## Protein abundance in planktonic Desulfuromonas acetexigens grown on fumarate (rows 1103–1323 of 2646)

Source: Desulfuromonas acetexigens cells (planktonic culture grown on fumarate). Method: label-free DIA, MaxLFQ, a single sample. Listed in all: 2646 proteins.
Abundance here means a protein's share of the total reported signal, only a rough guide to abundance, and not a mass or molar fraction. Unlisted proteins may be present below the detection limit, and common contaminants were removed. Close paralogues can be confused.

FL622_07345 (PilZ domain-containing protein) [A0A550JGP2]: 82 ppm; FL622_15610 (Site-specific DNA-methyltransferase) [A0A550J623]: 82 ppm; FL622_08570 (Radical SAM protein) [A0A550JF77]: 82 ppm; FL622_04360 (2-oxo acid dehydrogenase subunit E2) [A0A550JJH7]: 82 ppm; FL622_07990 (Hsp20/alpha crystallin family protein) [A0A550JET2]: 82 ppm; FL622_16790 (histidine kinase) [A0A550J3S9]: 82 ppm; FL622_09410 (DUF4388 domain-containing protein) [A0A550JD12]: 82 ppm; FL622_11730 (Uncharacterized protein) [A0A550JAP3]: 82 ppm; FL622_12365 (PilZ domain-containing protein) [A0A550J8Y1]: 82 ppm; FL622_00385 (DUF885 domain-containing protein) [A0A550JKF8]: 82 ppm; FL622_12670 (Cytochrome b) [A0A550J987]: 81 ppm; FL622_12440 (DUF4112 domain-containing protein) [A0A550J9A4]: 81 ppm; FL622_11795 (Aldehyde dehydrogenase family protein) [A0A550JAR1]: 80 ppm; FL622_03725 (SDR family oxidoreductase) [A0A550JJ25]: 80 ppm; plsY (Glycerol-3-phosphate acyltransferase) [A0A550JGF4]: 80 ppm; hslV (ATP-dependent protease subunit HslV) [A0A550J6E3]: 80 ppm; FL622_04510 (Glycosyltransferase, exosortase A system-associated) [A0A550JJF6]: 80 ppm; FL622_01455 (RNA-binding protein) [A0A550JL03]: 80 ppm; uppP (Undecaprenyl-diphosphatase) [A0A550J5U1]: 80 ppm; FL622_06065 (Glycosyltransferase family 2 protein) [A0A550JHQ7]: 80 ppm; FL622_02410 (DUF4136 domain-containing protein) [A0A550JLG2]: 80 ppm; FL622_16085 (DUF4198 domain-containing protein) [A0A550J5I4]: 79 ppm; FL622_03095 (Motility protein A) [A0A550JIS4]: 79 ppm; FL622_11145 (ABC transporter ATP-binding protein) [A0A550JBN3]: 79 ppm; FL622_13830 (TIGR03960 family B12-binding radical SAM protein) [A0A550J7Y9]: 79 ppm; mqnE (Aminodeoxyfutalosine synthase) [A0A550JBX9]: 79 ppm.
FL622_06885 (DUF2177 family protein) [A0A550JGG6]: 79 ppm; FL622_04965 (Periplasmic copper-binding protein NosD beta helix domain-containing protein) [A0A550JH82]: 79 ppm; asnB (Asparagine synthase (Glutamine-hydrolyzing)) [A0A550JJJ7]: 79 ppm; FL622_14875 (Response regulator) [A0A550J6X1]: 79 ppm; mgtE (Magnesium transporter MgtE) [A0A550J646]: 79 ppm; FL622_16775 (Sigma-54-dependent Fis family transcriptional regulator) [A0A550J3T0]: 79 ppm; FL622_04545 (Glycosyltransferase family 1 protein) [A0A550JJK0]: 78 ppm; FL622_05145 (Uncharacterized protein) [A0A550JH75]: 78 ppm; FL622_07350 (PilZ domain-containing protein) [A0A550JGP7]: 78 ppm; FL622_16470 (DEAD/DEAH box helicase) [A0A550J4Z2]: 78 ppm; FL622_00980 (3-oxoacyl-ACP synthase III) [A0A550JKP6]: 78 ppm; FL622_03995 (Pseudouridine synthase) [A0A550JJ71]: 78 ppm; FL622_07825 (Fic family protein) [A0A550JGX9]: 78 ppm; FL622_12095 (RluA family pseudouridine synthase) [A0A550JBA5]: 78 ppm; FL622_00680 (Prephenate dehydrogenase/arogenate dehydrogenase family protein) [A0A550JKK4]: 78 ppm; fumC (Fumarate hydratase class II) [A0A550JGA6]: 78 ppm; FL622_13740 (Methyltransferase domain-containing protein) [A0A550J7X2]: 78 ppm; FL622_01185 (Chemotaxis protein methyltransferase) [A0A550JKW5]: 77 ppm; mnmE (tRNA modification GTPase MnmE) [A0A550J5P6]: 77 ppm; rlmB (23S rRNA (Guanosine(2251)-2'-O)-methyltransferase RlmB) [A0A550J7I1]: 77 ppm; FL622_00775 (Peptide-binding protein) [A0A550JKK5]: 77 ppm; FL622_01235 (Methylated-DNA--[protein]-cysteine S-methyltransferase) [A0A550JKX6]: 77 ppm; FL622_07590 (Sigma-54-dependent Fis family transcriptional regulator) [A0A550JGV8]: 77 ppm; FL622_05075 (site-specific DNA-methyltransferase (adenine-specific)) [A0A550JH74]: 76 ppm; FL622_04480 (TIGR03016 family PEP-CTERM system-associated outer membrane protein) [A0A550JJF7]: 76 ppm; FL622_03535 (DUF945 domain-containing protein) [A0A550JIX0]: 76 ppm.
FL622_04390 (SPOR domain-containing protein) [A0A550JJF5]: 76 ppm; coaD (Phosphopantetheine adenylyltransferase) [A0A550JL34]: 76 ppm; FL622_01180 (HEAT repeat domain-containing protein) [A0A550JKS7]: 76 ppm; FL622_03265 (Carbohydrate porin) [A0A550JIU4]: 76 ppm; pcm (Protein-L-isoaspartate O-methyltransferase) [A0A550JKU7]: 76 ppm; FL622_06960 (Doubled CXXCH motif domain-containing protein) [A0A550JGH6]: 76 ppm; FL622_00080 (Dihydrolipoyl dehydrogenase) [A0A550JK94]: 76 ppm; FL622_02965 (Response regulator) [A0A550JIM5]: 76 ppm; FL622_09760 (M20/M25/M40 family metallo-hydrolase) [A0A550JDA3]: 76 ppm; FL622_13100 (Pilus assembly protein PilB) [A0A550J8B2]: 76 ppm; FL622_00975 (Alpha/beta fold hydrolase) [A0A550JKP1]: 76 ppm; FL622_07005 (Zinc ribbon-containing protein) [A0A550JGH9]: 75 ppm; FL622_16440 (Phosphate/phosphite/phosphonate ABC transporter substrate-binding protein) [A0A550J5A9]: 75 ppm; FL622_03300 (PQQ-binding-like beta-propeller repeat protein) [A0A550JIV7]: 75 ppm; FL622_15250 (RDD domain-containing protein) [A0A550J6T1]: 75 ppm; FL622_02140 (Isoprenyl transferase) [A0A550JLF8]: 75 ppm; acpS (Holo-[acyl-carrier-protein] synthase) [A0A550JJE0]: 75 ppm; rimO (Ribosomal protein S12 methylthiotransferase RimO) [A0A550JEY2]: 75 ppm; FL622_16140 (NADH-quinone oxidoreductase subunit J) [A0A550J5K9]: 74 ppm; rimM (Ribosome maturation factor RimM) [A0A550J6Y0]: 74 ppm; sppA (Signal peptide peptidase SppA) [A0A550JKM4]: 74 ppm; FL622_00255 (Membrane integrity-associated transporter subunit PqiC) [A0A550JKA3]: 74 ppm; FL622_04405 (FtsX-like permease family protein) [A0A550JJD2]: 74 ppm; FL622_12105 (AsmA-like C-terminal domain-containing protein) [A0A550JAS4]: 74 ppm; FL622_00770 (DUF4292 domain-containing protein) [A0A550JKK7]: 74 ppm; FL622_07080 (Thiamine pyrophosphate-binding protein) [A0A550JGJ7]: 74 ppm.
cheB (Protein-glutamate methylesterase/protein-glutamine glutaminase) [A0A550JKT0]: 74 ppm; FL622_12160 (DUF190 domain-containing protein) [A0A550J8U8]: 74 ppm; tsaD (tRNA N6-adenosine threonylcarbamoyltransferase) [A0A550JH61]: 74 ppm; mfd (Transcription-repair-coupling factor) [A0A550JFK0]: 73 ppm; FL622_06505 (Glutamate--cysteine ligase) [A0A550JG89]: 73 ppm; FL622_06990 (Cytochrome c3 family protein) [A0A550JGI4]: 73 ppm; FL622_14935 (Sigma-54-dependent Fis family transcriptional regulator) [A0A550J704]: 73 ppm; FL622_01950 (Phosphate transporter) [A0A550JL71]: 73 ppm; dnaB (Replicative DNA helicase) [A0A550JDJ2]: 73 ppm; malQ (4-alpha-glucanotransferase) [A0A550JAV7]: 73 ppm; FL622_14995 (CDP-diacylglycerol--glycerol-3-phosphate 3-phosphatidyltransferase) [A0A550J6C7]: 73 ppm; FL622_09590 (Sigma-54-dependent Fis family transcriptional regulator) [A0A550JD70]: 73 ppm; FL622_07510 (UPF0502 protein FL622_07510) [A0A550JGU7]: 73 ppm; FL622_10085 (Phasin superfamily protein) [A0A550JDH1]: 72 ppm; FL622_09980 (Serine protein kinase PrkA) [A0A550JDD9]: 72 ppm; amrB (MEMO1 family protein FL622_01340) [A0A550JKZ3]: 72 ppm; FL622_09805 (Radical SAM protein) [A0A550JD99]: 72 ppm; FL622_16610 (DUF814 domain-containing protein) [A0A550J539]: 72 ppm; FL622_09685 (histidine kinase) [A0A550JD87]: 71 ppm; hisC (Histidinol-phosphate aminotransferase) [A0A550JBI5]: 71 ppm; elbB (Isoprenoid biosynthesis glyoxalase ElbB) [A0A550JJ66]: 71 ppm; FL622_15560 (histidine kinase) [A0A550J616]: 71 ppm; FL622_09680 (FAD-binding protein) [A0A550JD94]: 71 ppm; FL622_08360 (SIS domain-containing protein) [A0A550JF27]: 71 ppm; FL622_14940 (DUF2157 domain-containing protein) [A0A550J6X2]: 71 ppm; FL622_10470 (TerC family protein) [A0A550JBB8]: 71 ppm.
lptG (LPS export ABC transporter permease LptG) [A0A550JLJ4]: 70 ppm; FL622_12350 (UPF0020 domain-containing protein) [A0A550J922]: 70 ppm; ybeY (Endoribonuclease YbeY) [A0A550JHS2]: 70 ppm; mutS2 (Endonuclease MutS2) [A0A550JJ33]: 70 ppm; FL622_06320 (Uncharacterized protein) [A0A550JHT5]: 70 ppm; FL622_01675 (Fic/DOC family protein) [A0A550JL56]: 70 ppm; FL622_00260 (MCE family protein) [A0A550JKA7]: 70 ppm; FL622_01200 (Response regulator) [A0A550JKU3]: 70 ppm; FL622_10475 (HlyC/CorC family transporter) [A0A550JB82]: 70 ppm; folP (Dihydropteroate synthase) [A0A550JJC0]: 70 ppm; FL622_02310 (Four helix bundle protein) [A0A550JLF9]: 69 ppm; lepA (Elongation factor 4) [A0A550JL02]: 69 ppm; mltG (Endolytic murein transglycosylase) [A0A550JGF9]: 69 ppm; FL622_09495 (Mg-protoporphyrin IX chelatase) [A0A550JD82]: 69 ppm; FL622_13190 (Peptidase M16) [A0A550J8C2]: 69 ppm; FL622_01715 (ABC transporter ATP-binding protein) [A0A550JL74]: 69 ppm; pap (Polyphosphate:AMP phosphotransferase) [A0A550JH20]: 69 ppm; FL622_09650 (Amino acid ABC transporter ATP-binding protein) [A0A550JD85]: 69 ppm; FL622_05385 (Riboflavin synthase) [A0A550JHC4]: 68 ppm; proB (Glutamate 5-kinase) [A0A550J7Z4]: 68 ppm; FL622_03100 (OmpA family protein) [A0A550JIP0]: 68 ppm; serB (Phosphoserine phosphatase) [A0A550J966]: 68 ppm; FL622_12695 (F0F1 ATP synthase subunit epsilon) [A0A550J985]: 68 ppm; FL622_10250 (DUF3467 domain-containing protein) [A0A550JDI5]: 68 ppm; FL622_13955 (LTA synthase family protein) [A0A550J816]: 68 ppm; tatC (Sec-independent protein translocase protein TatC) [A0A550JFI7]: 68 ppm.
glnE (Bifunctional glutamine synthetase adenylyltransferase/adenylyl-removing enzyme) [A0A550JIW5]: 68 ppm; dxr (1-deoxy-D-xylulose 5-phosphate reductoisomerase) [A0A550JLB8]: 68 ppm; lptD (LPS-assembly protein LptD) [A0A550JJF3]: 68 ppm; FL622_11010 (4-hydroxybenzoate octaprenyltransferase) [A0A550JBS6]: 67 ppm; fabG (3-oxoacyl-ACP reductase FabG) [A0A550JF98]: 67 ppm; FL622_11645 (Nitronate monooxygenase) [A0A550JAL5]: 67 ppm; FL622_12100 (histidine kinase) [A0A550JB62]: 67 ppm; FL622_11105 (PIN domain-containing protein) [A0A550JBJ1]: 67 ppm; FL622_07240 (Glycosyltransferase) [A0A550JGM4]: 67 ppm; FL622_13455 (Choice-of-anchor F family protein) [A0A550J8M2]: 67 ppm; FL622_08535 (DUF4872 domain-containing protein) [A0A550JF57]: 67 ppm; FL622_05225 (TetR/AcrR family transcriptional regulator) [A0A550JHA0]: 67 ppm; FL622_07635 (2-oxoacid:acceptor oxidoreductase subunit alpha) [A0A550JGV1]: 67 ppm; FL622_14645 (DUF4304 domain-containing protein) [A0A550J733]: 67 ppm; FL622_15400 (BcpO-related WXXGXW repeat protein) [A0A550J668]: 67 ppm; FL622_13120 (6-bladed beta-propeller) [A0A550J8N0]: 67 ppm; FL622_03955 (oxoglutarate dehydrogenase (succinyl-transferring)) [A0A550JJ72]: 67 ppm; rmuC (DNA recombination protein RmuC) [A0A550JI09]: 67 ppm; rlmN (Dual-specificity RNA methyltransferase RlmN) [A0A550J8C9]: 66 ppm; FL622_06290 (TrkA family potassium uptake protein) [A0A550JHU9]: 66 ppm; FL622_04110 (DUF4931 domain-containing protein) [A0A550JJ98]: 66 ppm; FL622_14680 (ATPase dynein-related AAA domain-containing protein) [A0A550J6U8]: 66 ppm; FL622_07210 (DUF115 domain-containing protein) [A0A550JGM3]: 66 ppm; FL622_09415 (ABC-F family ATP-binding cassette domain-containing protein) [A0A550JD54]: 66 ppm; hprK (HPr kinase/phosphorylase) [A0A550JLL0]: 66 ppm; FL622_16780 (histidine kinase) [A0A550J3T2]: 66 ppm.
FL622_07465 (Ni/Fe hydrogenase subunit alpha) [A0A550JGS1]: 66 ppm; FL622_08865 (4Fe-4S dicluster domain-containing protein) [A0A550JFB8]: 66 ppm; FL622_12185 (AAA family ATPase) [A0A550J8U5]: 66 ppm; FL622_07745 (PilZ domain-containing protein) [A0A550JH01]: 66 ppm; FL622_08220 (EAL domain-containing protein) [A0A550JF03]: 66 ppm; FL622_02730 (Aminopeptidase P family protein) [A0A550JLL9]: 66 ppm; FL622_08880 (Methylenetetrahydrofolate reductase) [A0A550JFC1]: 66 ppm; FL622_15785 (ATP-binding cassette domain-containing protein) [A0A550J5T2]: 65 ppm; FL622_15030 (Uncharacterized protein) [A0A550J6D9]: 65 ppm; mce (Methylmalonyl-CoA epimerase) [A0A550JGB1]: 65 ppm; FL622_11530 (Methylamine utilization protein MauE) [A0A550JAH1]: 65 ppm; FL622_11760 (LysR family transcriptional regulator) [A0A550JAL9]: 65 ppm; FL622_15985 (ParA family protein) [A0A550J5G8]: 65 ppm; selB (Selenocysteine-specific elongation factor) [A0A550J721]: 65 ppm; obgE (GTPase Obg) [A0A550J7Z2]: 65 ppm; FL622_10005 (Outer membrane lipoprotein Blc) [A0A550JDL1]: 65 ppm; FL622_10585 (CarD family transcriptional regulator) [A0A550JBA3]: 65 ppm; FL622_02015 (histidine kinase) [A0A550JL90]: 64 ppm; bioB (Biotin synthase) [A0A550JL08]: 64 ppm; FL622_15105 (MBL fold metallo-hydrolase) [A0A550J6B3]: 64 ppm; FL622_09425 (4Fe-4S dicluster domain-containing protein) [A0A550JCZ4]: 64 ppm; trpA (Tryptophan synthase alpha chain) [A0A550J779]: 64 ppm; FL622_14925 (AI-2E family transporter) [A0A550J6X7]: 64 ppm; FL622_09580 (PaaI family thioesterase) [A0A550JD29]: 63 ppm; thiM (Hydroxyethylthiazole kinase) [A0A550J7I5]: 63 ppm; pth (Peptidyl-tRNA hydrolase) [A0A550JDJ3]: 63 ppm.
FL622_04460 (TIGR03013 family PEP-CTERM/XrtA system glycosyltransferase) [A0A550JJG2]: 63 ppm; FL622_10330 (RNA-binding transcriptional accessory protein) [A0A550JDJ0]: 63 ppm; FL622_05805 (Curli production assembly/transport component CsgG) [A0A550JHL1]: 63 ppm; FL622_08445 (Cytochrome C) [A0A550JFM5]: 63 ppm; alr (Alanine racemase) [A0A550J9J8]: 63 ppm; FL622_07365 (histidine kinase) [A0A550JGQ0]: 63 ppm; FL622_10090 (AarF/ABC1/UbiB kinase family protein) [A0A550JDF5]: 63 ppm; FL622_08310 (RDD domain-containing protein) [A0A550JF19]: 63 ppm; FL622_15750 (HD-GYP domain-containing protein) [A0A550J5T6]: 63 ppm; FL622_10465 (histidine kinase) [A0A550JBJ3]: 63 ppm; FL622_04115 (Glycoside hydrolase) [A0A550JJ83]: 62 ppm; FL622_16130 (Monovalent cation/H+ antiporter subunit D family protein) [A0A550J5K6]: 62 ppm; panC (Pantothenate synthetase) [A0A550JH47]: 62 ppm; FL622_04205 (Aminodeoxychorismate/anthranilate synthase component II) [A0A550JJB6]: 62 ppm; gnd (Decarboxylating 6-phosphogluconate dehydrogenase) [A0A550J3Q7]: 62 ppm; FL622_13335 (ABC-F family ATP-binding cassette domain-containing protein) [A0A550J8F8]: 62 ppm; FL622_16570 (GGDEF domain-containing protein) [A0A550J5A8]: 62 ppm; cysZ (Sulfate transporter CysZ) [A0A550J8G6]: 62 ppm; FL622_10300 (Right-handed parallel beta-helix repeat-containing protein) [A0A550JDJ5]: 62 ppm; panP (Putative pyridoxal-dependent aspartate 1-decarboxylase) [A0A550JIZ2]: 62 ppm; FL622_01055 (CBS domain-containing protein) [A0A550JKU8]: 62 ppm; FL622_06985 (Doubled CXXCH motif domain-containing protein) [A0A550JGH8]: 61 ppm; FL622_12150 (ABC transporter ATP-binding protein) [A0A550J8T3]: 61 ppm; FL622_05125 (Uncharacterized protein) [A0A550JH81]: 61 ppm; FL622_14620 (Diguanylate cyclase) [A0A550J6R3]: 61 ppm; flhF (Flagellar biosynthesis protein FlhF) [A0A550JIT3]: 61 ppm.
FL622_05810 (Uncharacterized protein) [A0A550JHK8]: 61 ppm; FL622_13470 (histidine kinase) [A0A550J7S3]: 61 ppm; FL622_12310 (DUF4824 family protein) [A0A550J8X8]: 61 ppm; FL622_12945 ((P)ppGpp synthetase) [A0A550J8C4]: 61 ppm; FL622_04585 (Glycosyltransferase) [A0A550JJG6]: 61 ppm; FL622_04855 (site-specific DNA-methyltransferase (adenine-specific)) [A0A550JH51]: 61 ppm; FL622_12820 (6-bladed beta-propeller) [A0A550J973]: 60 ppm; mqnD (1,4-dihydroxy-6-naphtoate synthase) [A0A550JGA8]: 60 ppm; murJ (Probable lipid II flippase MurJ) [A0A550JKT5]: 60 ppm; rsmI (Ribosomal RNA small subunit methyltransferase I) [A0A550J6V1]: 60 ppm; FL622_04730 (YeeE/YedE family protein) [A0A550JJP1]: 60 ppm; FL622_08505 (StlD/DarB family beta-ketosynthase) [A0A550JF56]: 60 ppm; FL622_14785 (acylphosphatase) [A0A550J6W9]: 60 ppm.